== JQ1 affinity-labeling probe versus negative probe: proteins captured from human cultured cells ==

JQ1 is a small molecule that binds the bromodomains of the BET family, the proteins that read acetylated lysines on chromatin. Here JQ1 was fitted with a halogenated enamine N-oxide that stays inert until a diboron activator reduces it to a highly electrophilic haloiminium ion, which covalently tags amino acids on whatever protein the ligand is holding. Tagged proteins were enriched and identified, and captures with the active JQ1 probe were compared with those from a negative control probe, both in the presence of activator.

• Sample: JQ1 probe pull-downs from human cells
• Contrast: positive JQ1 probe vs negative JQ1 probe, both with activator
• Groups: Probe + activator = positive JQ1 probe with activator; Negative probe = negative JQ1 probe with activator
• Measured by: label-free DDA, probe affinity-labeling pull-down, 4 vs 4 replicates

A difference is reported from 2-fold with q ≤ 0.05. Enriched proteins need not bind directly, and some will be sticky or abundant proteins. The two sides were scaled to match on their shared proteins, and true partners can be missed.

Of 224 proteins compared, 3 were enriched.

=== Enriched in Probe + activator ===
gene	protein_name	factor	consistent_replicates	q
BRD4	Bromodomain-containing protein 4	21x	4/4	4e-05
BRD2	Bromodomain-containing protein 2	12x	4/4	4e-05
CALM3	Calmodulin-3	3x	4/4	0.02

The two proteins most enriched by the active probe are BRD4 and BRD2, both BET bromodomain proteins and established JQ1 targets, which shows that labeling is directed by the ligand. Calmodulin-3 rises by a much smaller margin and may reflect non-specific capture rather than a true JQ1 interaction.